hnrnpa0b (Heterogeneous nuclear ribonucleoprotein A0), Danio rerio

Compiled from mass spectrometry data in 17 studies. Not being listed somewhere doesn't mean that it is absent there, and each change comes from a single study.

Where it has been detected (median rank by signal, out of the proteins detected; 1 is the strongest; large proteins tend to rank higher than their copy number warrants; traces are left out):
• PAC2 cells [no. 94 of 6400 (1 study)]
• endothelial cells [no. 59 of 2000 (1 study)]
• atrium [no. 270 of 5300 (1 study)]
• larva [no. 250 of 3700 (2 studies, 94 to 420)]
• larval trunk [no. 380 of 5700 (1 study)]
• ventricle [no. 380 of 5000 (1 study)]
• eye [no. 250 of 1700 (2 studies, 220 to 280)]
• heart atrium [no. 200 of 830 (1 study)]
• tectum and habenula [no. 190 of 720 (1 study)]
• telencephalon [no. 200 of 700 (1 study)]
• testis [no. 260 of 1100 (1 study)]
• liver [no. 550 of 3000 (2 studies, 400 to 710)]
• embryo [no. 370 of 1000 (2 studies, 120 to 620)]
• heart [no. 690 of 1200 (1 study)]
• gastrointestinal tract [no. 840 of 1700 (1 study)]
• sperm [no. 2200 of 4700 (1 study)]